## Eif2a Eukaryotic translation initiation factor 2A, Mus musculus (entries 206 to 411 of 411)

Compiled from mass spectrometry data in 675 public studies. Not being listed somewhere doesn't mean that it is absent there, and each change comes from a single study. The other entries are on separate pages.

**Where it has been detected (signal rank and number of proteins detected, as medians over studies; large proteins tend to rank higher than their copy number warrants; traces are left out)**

• EpH4 cells  no. 970 of 1800 (1 study)
• kidney tubules  no. 1800 of 6100 (2 studies, 1600 to 2000)
• gastrocnemius muscle  no. 1400 of 3400 (4 studies, 860 to 1600)
• aortic arch  no. 950 of 1700 (1 study)
• lung neutrophils  no. 1500 of 4000 (2 studies, 1300 to 1600)
• bone marrow-derived dendritic cells  no. 1300 of 2900 (2 studies, 960 to 1500)
• sciatic nerve  no. 1700 of 5500 (6 studies, 1300 to 2400)
• forepaw  no. 1400 of 3500 (1 study)
• soleus muscle  no. 1600 of 4900 (4 studies, 1300 to 1900)
• pulmonary artery smooth muscle cells  no. 1100 of 2200 (1 study)
• hematopoietic progenitor cells  no. 1900 of 6600 (1 study)
• liver endothelial cells  no. 1500 of 4100 (1 study)
• intestine  no. 1900 of 6000 (4 studies, 780 to 3100)
• testis  no. 1800 of 5500 (8 studies, middle half 1700 to 2000)
• muscle-tendon junction  no. 1400 of 3400 (1 study)
• kidney glomerulus  no. 2300 of 8800 (1 study)
• distal colon  no. 1900 of 6000 (1 study)
• GT1-7 cells  no. 1500 of 3700 (1 study)
• mesangial cells  no. 1500 of 3500 (1 study)
• cardiomyocytes  no. 1900 of 5800 (2 studies, 1600 to 2200)
• skin  no. 1300 of 2600 (4 studies, 950 to 1400)
• glomerular endothelial cells  no. 1600 of 4000 (1 study)
• lymph node fibroblastic reticular cells  no. 1300 of 2800 (1 study)
• macrophages  no. 1900 of 5500 (2 studies, 1500 to 2200)
• lung  no. 1900 of 5700 (18 studies, middle half 1700 to 2000)
• proximal colon  no. 1900 of 5900 (1 study)
• activated T cells  no. 1200 of 2300 (1 study)
• colon  no. 1500 of 3400 (11 studies, middle half 1200 to 1600)
• skeletal muscle  no. 1500 of 3500 (14 studies, middle half 1200 to 1700)
• gonadal adipose tissue  no. 2000 of 6400 (1 study)
• 1-cell embryo  no. 1300 of 2500 (1 study)
• muscle  no. 1500 of 3500 (2 studies, 1300 to 1700)
• Hoxb8-FL cells  no. 1300 of 2600 (1 study)
• C2C12 myotubes  no. 1600 of 3700 (4 studies, 1400 to 1900)
• midbrain  no. 1900 of 5100 (1 study)
• synovial fluid cells  no. 1500 of 3100 (1 study)
• cortical neurons  no. 2000 of 5800 (6 studies, 700 to 3200)
• prostate  no. 1500 of 3100 (2 studies, 1400 to 1500)
• bone marrow-derived macrophages (Mus musculus with Mycobacterium avium)  no. 1300 of 2100 (1 study)
• oocytes and preimplantation embryos  no. 1400 of 2600 (1 study)
• hippocampal neurons  no. 2400 of 7300 (2 studies, 2300 to 2500)
• round spermatids  no. 2100 of 5200 (1 study)
• astrocytes  no. 2400 of 6800 (2 studies, 910 to 3800)
• subcutaneous white adipose tissue  no. 2200 of 6100 (3 studies, 2000 to 2500)
• neural retina  no. 2300 of 6200 (2 studies, 2100 to 2400)
• 2-cell embryo  no. 1400 of 2200 (1 study)
• glomerulus  no. 2100 of 5100 (4 studies, 1000 to 2500)
• peripheral nerve  no. 1600 of 2900 (1 study)
• heart  no. 1900 of 4500 (21 studies, middle half 1700 to 2400)
• peritoneal exudate cells  no. 2000 of 4700 (1 study)
• bone marrow neutrophils  no. 1900 of 4000 (3 studies, 1300 to 1900)
• Y1 cells  no. 1700 of 3400 (1 study)
• full-grown oocytes  no. 1700 of 3200 (2 studies, 1300 to 2000)
• retina  no. 2000 of 4500 (9 studies, middle half 1800 to 2800)
• aorta  no. 2100 of 4600 (2 studies, 2000 to 2100)
• bone marrow inflammatory monocytes  no. 2500 of 6700 (1 study)
• 3T3-L1 adipocytes  no. 1700 of 3000 (1 study)
• saliva  no. 1600 of 2700 (1 study)
• quadriceps muscle  no. 1800 of 3100 (3 studies, 890 to 2000)
• splenic red pulp macrophages  no. 2500 of 6400 (1 study)
• dentate gyrus  no. 2000 of 3800 (2 studies, 1700 to 2300)
• cerebellum  no. 2400 of 5500 (7 studies, 1600 to 3700)
• prefrontal cortex  no. 2600 of 5600 (4 studies, 2200 to 2800)
• tendon  no. 2100 of 3600 (1 study)
• peritoneal mast cells  no. 2400 of 4700 (1 study)
• cerebral cortex  no. 2900 of 6600 (7 studies, 610 to 3300)
• olfactory bulb  no. 2100 of 3600 (1 study)
• marginal zone B cells  no. 2500 of 4900 (1 study)
• splenic marginal zone B cells  no. 2500 of 4900 (1 study)
• brain  no. 2800 of 6000 (26 studies, middle half 2200 to 3100)
• brain endothelial cells  no. 2700 of 5500 (3 studies, 2300 to 3200)
• dentate gyrus granule cell layer  no. 2300 of 3700 (1 study)
• striatum  no. 2800 of 5400 (6 studies, 1900 to 5000)
• spinal cord  no. 2200 of 3300 (3 studies, 1400 to 3500)
• brainstem  no. 2700 of 5000 (2 studies, 2200 to 3200)
• forearm bone  no. 3100 of 6400 (1 study)
• femur  no. 3100 of 6200 (1 study)
• spleen T cells  no. 2300 of 3300 (1 study)
• hippocampus  no. 2800 of 5200 (21 studies, middle half 2100 to 3100)
• activated CD4+ T cells  no. 2700 of 4600 (2 studies, 2300 to 3000)
• cortex  no. 3200 of 6700 (1 study)
• thalamus  no. 3700 of 8800 (1 study)
• nucleus accumbens  no. 2900 of 5400 (1 study)
• cortico-hippocampal neurons  no. 2400 of 3800 (1 study)
• hippocampal CA pyramidal cell layer  no. 2400 of 3800 (1 study)
• Hoxb8-derived neutrophils  no. 2500 of 3900 (1 study)
• primary neurons  no. 3900 of 9200 (1 study)
• circle of Willis  no. 2600 of 4000 (1 study)
• cultured hippocampal neurons  no. 2800 of 4400 (1 study)
• calvaria  no. 2900 of 4600 (1 study)
• corpus callosum  no. 3100 of 5100 (2 studies, 2600 to 3500)
• pelvis  no. 3400 of 6100 (1 study)
• MIN6 cells  no. 3400 of 5600 (2 studies, 1900 to 4800)
• blood myeloid cells  no. 3500 of 6000 (1 study)
• cortical GFP-negative cells  no. 3100 of 4700 (1 study)
• mammary xenograft tumor (Homo sapiens with Mus musculus)  no. 4500 of 8100 (1 study)

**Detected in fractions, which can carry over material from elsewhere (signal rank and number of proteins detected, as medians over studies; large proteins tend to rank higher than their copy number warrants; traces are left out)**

• J774 macrophages, light membranes  no. 150 of 3100 (1 study)
• MH-S cells, extracellular vesicles  no. 370 of 4300 (1 study)
• MC38 cells, culture medium  no. 280 of 1800 (1 study)
• brown adipocytes, mitochondria  no. 380 of 3200 (1 study)
• embryonic stem cells, cytosol  no. 390 of 3300 (1 study)
• embryonic fibroblasts, chromatin gradient fraction 2  no. 330 of 1900 (1 study)
• stem cells, chromatin  no. 520 of 4300 (1 study)
• frontal cortex, synaptosomes  no. 440 of 3000 (1 study)
• embryonic stem cells, acid-extracted histones  no. 280 of 1200 (1 study)
• embryonic fibroblasts, chromatin gradient fraction 4  no. 360 of 1900 (1 study)
• bone marrow, cytoplasm  no. 790 of 7300 (1 study)
• iKras PDAC cells, RNA-bound proteins (OOPS interface)  no. 470 of 2600 (1 study)
• liver, post-nuclear supernatant  no. 580 of 3800 (1 study)
• embryonic stem cells, nuclear extract  no. 550 of 3200 (2 studies, 250 to 860)
• iKras PDAC cells, OOPS organic phase  no. 530 of 2600 (1 study)
• C2C12 cells, cytoplasm  no. 890 of 6900 (1 study)
• pancreatic cancer cells, culture medium  no. 580 of 2800 (1 study)
• bone marrow neutrophils, neutrophil extracellular traps  no. 750 of 4600 (1 study)
• bone marrow neutrophils, neutrophil extracellular traps (Mus musculus with SFTS virus)  no. 760 of 4200 (1 study)
• embryonic stem cells, nucleus  no. 760 of 4200 (3 studies, 730 to 1000)
• cancer-associated fibroblasts, culture medium  no. 690 of 3400 (1 study)
• embryonic fibroblasts, cytoplasm  no. 560 of 2000 (1 study)
• fibroblasts, culture medium  no. 560 of 1900 (2 studies, 440 to 680)
• small intestinal epithelial cells, cytosol  no. 920 of 4900 (1 study)
• liver, cytoplasm  no. 1200 of 6600 (1 study)
• hepatic stellate cells, cytosol  no. 800 of 3100 (1 study)
• primary hepatocytes, culture medium  no. 800 of 2900 (1 study)
• embryonic fibroblasts, membranes  no. 930 of 3700 (1 study)
• brain endothelial cells, extracellular vesicles  no. 1100 of 4900 (1 study)
• gonadal white adipocytes, culture medium  no. 1400 of 6900 (1 study)
• pluripotent stem cells, chromatin  no. 1200 of 5600 (1 study)
• liver, nuclear extract  no. 1400 of 6500 (1 study)
• cerebral cortex, cytosol  no. 1600 of 8200 (1 study)
• primary myoblasts, cytoplasm  no. 1100 of 3800 (1 study)
• heart left ventricle, soluble fraction  no. 1100 of 3800 (1 study)
• hippocampus, cytosol  no. 1600 of 7800 (1 study)
• mesothelial cells, cytosol  no. 1200 of 4200 (1 study)
• pancreas, soluble fraction  no. 1200 of 4000 (1 study)
• bone marrow, membranes  no. 2100 of 8900 (1 study)
• hippocampus, synaptosomes  no. 2200 of 8100 (1 study)
• embryonic stem cells, chromatin  no. 2200 of 7900 (1 study)
• cerebral cortex, synaptosomes  no. 2400 of 8100 (1 study)

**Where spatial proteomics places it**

• 40s ribosomal subunit  E14TG2a cells
• 40S ribosome  E14TG2a cells

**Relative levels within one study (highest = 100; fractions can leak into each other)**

• liver 100, kidney 69, brain 41
• thymus 100, spleen 42
• BV-2 cells 100, cultured microglia 61, microglia 32
• liver 100, kidney 70, brain 42
• small intestine 100, skeletal muscle 73, bone marrow 71, spleen 63, down to brain 28
• paw skin 100, dorsal root ganglion 67, sciatic nerve 48, dorsal spinal cord 28
• fractions of neural stem cells: cytosol 100, whole 48, nucleus 15
• fractions of 4T1 cells: large extracellular vesicles 100, blebbisomes 74, small extracellular vesicles 73, 2800 g pellet 68, down to motile vesicles 44

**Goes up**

• LPS + IL-4 stimulation vs naive, in primary B cells from mouse lymph nodes, activated in culture: 2.4-fold (n=3)
• activated vs naive, in primary B cells from mouse lymph nodes: 4.4-fold (n=3)
• LPS and IL-4 (24 h) vs naive, in CD19+ B cells sorted from lymph nodes of adult C57BL/6 mice: 2.1-fold (n=3)
• anti-CD40 + IL-4 (40 h) vs naive, in B cells purified from lymph nodes of adult C57BL/6 mice: 2.1-fold (n=3)
• anti-IgM (40 h) vs naive, in B cells purified from lymph nodes of adult C57BL/6 mice: 2.5-fold (n=3)
• anti-IgM + anti-CD40 (40 h) vs naive, in B cells purified from lymph nodes of adult C57BL/6 mice: 2.7-fold (n=3)
• anti-IgM + anti-CD40 + IL-4 (40 h) vs naive, in B cells purified from lymph nodes of adult C57BL/6 mice: 2.6-fold (n=3)
• anti-IgM + IL-4 (40 h) vs naive, in B cells purified from lymph nodes of adult C57BL/6 mice: 2.6-fold (n=3)
• blastocyst vs full-grown oocyte, in blastocysts from C57BL/6J female x PWK/PhJ male mice, cultured in vitro from 8-cell embryos vs full-grown oocytes of C57BL/6J female mice: 3.2-fold (n=2)
• CD3/CD28 stimulation for 48 h vs not stimulated, Foxk1 knockout, in CD8+ T cells from wild-type mice: 3.5-fold (n=4)
• wild-type C. rodentium-attached cells (6 dpi) vs uninfected, in EpCAM+ colonic epithelial cells sorted from distal colon of C57BL/6 mice: 1.4-fold (n=3)
• serum/LIF steady state vs 2iL ground state, in mouse E14Tg2a embryonic stem cells: 1.7-fold (n=3)
• Ndufs4 knockout vs non-targeting control, in allograft tumors of mouse melanoma cells grown in C57BL/6 mice: 1.5-fold (n=4)
• 4F mini-oocytes (day 21) vs in vivo fully grown oocytes, in oocyte-like cells (mini-oocytes) induced in culture from mouse embryonic stem cells vs fully grown oocytes collected from ovaries of mice: 3.4-fold (n=3)
• 8F mini-oocytes (day 21) vs in vivo fully grown oocytes, in oocyte-like cells (mini-oocytes) induced in culture from mouse embryonic stem cells vs fully grown oocytes collected from ovaries of mice: 2.6-fold (n=3)
• 24 h activation with anti-CD3/CD28 vs resting, young mice, in naive CD4+ T cells purified from spleens of mice: 2.3-fold (n=3)
• activated (CD11a-positive) vs control (CD11a-negative) CD4+ T cells, in wild-type mice, in flow-sorted splenic CD4+ T cells from Plasmodium chabaudi-infected mice at day 6 of infection: 3-fold (n=3)
• activated (CD11a-positive) vs control (CD11a-negative) CD4+ T cells, in P2rx7 knockout mice, in flow-sorted splenic CD4+ T cells from Plasmodium chabaudi-infected mice at day 6 of infection: 2.7-fold (n=3)

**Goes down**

• 4 weeks vs 1 week of age, in brain of C57BL/6J mice: 1.8-fold (n=9)
• Cct8 knockout vs wild type, activated 24 h, in naive CD4 T cells sorted from lymph nodes of mice: quantified only in WT 24 h (n=3)
• CYLD-deficient vs wild-type, day 3 of reprogramming, in mouse embryonic fibroblasts and early iPSC colonies during reprogramming with Yamanaka factors: 1.9-fold (n=3)
• CYLD-deficient vs wild-type, day 4 of reprogramming, in mouse embryonic fibroblasts and early iPSC colonies during reprogramming with Yamanaka factors: 1.9-fold (n=3)
• 2i + LIF medium vs serum + LIF medium, in chromatin purified by SPACE from 46C mouse embryonic stem cells: 2-fold (n=2)
• mTOR inhibitor (48 h) vs untreated, in mouse E14 embryonic stem cells: 1.6-fold (n=3)
• day 4 neutrophils vs day 0 progenitors, control cells, in neutrophils differentiated from mouse Hoxb8 cells for 4 days vs mouse Hoxb8 cell-derived progenitors, before differentiation: 2.1-fold (n=3)
• postnatal day 5 vs day 2, in oocytes isolated from mouse ovaries: 1.9-fold (n=6)
• 24 h 2D culture of primary hepatocytes vs whole liver, in primary hepatocytes isolated from liver of adult male C57BL/6NTac mice and 2D-cultured vs liver of adult male C57BL/6NTac mice: 1.7-fold (n=8)
• 4 weeks vs 1 week of age, in spleen of C57BL/6J mice: 1.6-fold (n=10)

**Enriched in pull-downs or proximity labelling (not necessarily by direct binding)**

• BirA*-Roquin-1 pull-down vs BirA* alone, in streptavidin pull-downs of BirA*-fusion proximity labeling in mouse embryonic fibroblasts (MEFs): 2.5-fold (n=4)
• FLAG-Eif4a2 isoform 1 pull-down vs empty FLAG vector, in anti-FLAG pull-downs from Eif4a2-knockout mouse embryonic stem cells: 3.1-fold (n=3)
• TRIB3-tGFP pull-down vs tGFP alone, in TurboGFP-Trap pull-downs from mouse IBA brown pre-adipocyte cells with doxycycline-inducible tGFP constructs: 2.3-fold (n=3)
• GFP-N-WASP pull-down vs GFP alone, both unstimulated for 15 min, in GFP-Trap pull-downs from N-WASP CRISPR knockout mouse KPC pancreatic cancer cells stably expressing GFP or GFP-N-WASP: 2.1-fold (n=3)
• GFP-N-WASP pull-down vs GFP alone, both stimulated with LPA for 15 min, in GFP-Trap pull-downs from N-WASP CRISPR knockout mouse KPC pancreatic cancer cells stably expressing GFP or GFP-N-WASP: 2.2-fold (n=3)
• wild-type SFPQ pull-down vs empty vector, in co-immunoprecipitations from mouse N2A cells expressing HA-tagged human SFPQ variants or empty vector: 2.6-fold (n=4)
• altSFPQ pull-down vs empty vector, in co-immunoprecipitations from mouse N2A cells expressing HA-tagged human SFPQ variants or empty vector: 2.8-fold (n=4)
• NLS-truncated SFPQ pull-down vs empty vector, in co-immunoprecipitations from mouse N2A cells expressing HA-tagged human SFPQ variants or empty vector: 2.2-fold (n=4)
• POLE3-TurboID pull-down vs control, in streptavidin pull-downs of biotinylated proteins from S-phase synchronized mouse NIH3T3 cells: 15-fold (n=2)
• POLE4-TurboID pull-down vs control, in streptavidin pull-downs of biotinylated proteins from S-phase synchronized mouse NIH3T3 cells: 4.6-fold (n=2)

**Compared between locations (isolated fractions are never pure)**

• MoVes vs large EVs, in extracellular vesicles from mouse 4T1 breast cancer cells: 2.7-fold lower (n=3)
• isolated brain endothelial cells vs full brain tissue, in Mus musculus: 2.3-fold higher (n=4)
• dorsal spinal cord vs dorsal root ganglia, in Mus musculus: 2.4-fold lower (n=6)
• kidney vs brain, in Mus musculus: 1.7-fold higher (n=2)
• kidney vs brain, in Mus musculus: 1.6-fold higher (n=2)
• kidney vs liver, ZT4, in Mus musculus nuclear extract: 2.1-fold lower (n=3)
• kidney vs liver, ZT7, in Mus musculus nuclear extract: 2.4-fold lower (n=3)
• liver vs brain, in Mus musculus: 2.4-fold higher (n=2)
• lung vs liver, ZT7, in Mus musculus nuclear extract: 2.8-fold lower (n=3)
• lung vs liver, ZT10, in Mus musculus nuclear extract: 2.6-fold lower (n=3)
• nucleus vs whole cell input, in mouse neural stem cells: 3.2-fold lower (n=4)
• nucleus vs cytosol, in mouse neural stem cells: 6.8-fold lower (n=4)
• outer nuclear layer vs photoreceptor segments, in control mice, in Mus musculus: 2.4-fold lower (n=6)
• TIS vs parental cell lysate, in Mus musculus T-cell blasts: 2.3-fold lower (n=3)
• tendon vs central muscle, in soleus muscle of mice, dissected into parts: 2-fold lower (n=4)
• thymus vs spleen, in Mus musculus: 2-fold higher (n=3)

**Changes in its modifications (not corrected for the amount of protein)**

• S513 phosphorylation (Q8BJW6): etoposide (0.5 µM, 4 h) vs untreated, in mouse embryonic stem cells grown in SILAC medium: 2.3-fold lower (n=2)
• S522 phosphorylation (Q8BJW6): 4OHT induction of cRAF-ErT2 (2 h) vs non-induced, both with DMSO, in Erk1-knockout, Erk2-null mouse embryonic stem cells expressing analogue-sensitive Erk2 Q103A and inducible cRAF-ErT2: 4.5-fold higher (n=3)
• S522 phosphorylation (Q8BJW6): 1-NM-PP1 vs DMSO pretreatment, both with 4OHT induction, in Erk1-knockout, Erk2-null mouse embryonic stem cells expressing analogue-sensitive Erk2 Q103A and inducible cRAF-ErT2: 3.5-fold lower (n=3)